## A0A3Q2TWG2 (Helicase C-terminal domain-containing protein) in Gallus gallus

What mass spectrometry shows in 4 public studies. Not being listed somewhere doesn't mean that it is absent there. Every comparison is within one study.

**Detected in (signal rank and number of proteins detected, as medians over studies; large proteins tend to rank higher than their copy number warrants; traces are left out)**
chondrogenic micromass culture; rank 670 of 5900 (1 study)
midbrain; rank 950 of 5800 (1 study)
bursa of Fabricius (Gallus gallus with Reticuloendotheliosis virus); rank 980 of 5600 (1 study)

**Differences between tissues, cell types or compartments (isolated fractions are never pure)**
migrasomes (collagen) vs cell body [Gallus gallus embryo cells]: 1.7x lower (n=3)
migrasomes (trypsin) vs cell body [Gallus gallus embryo cells]: 1.6x lower (n=2)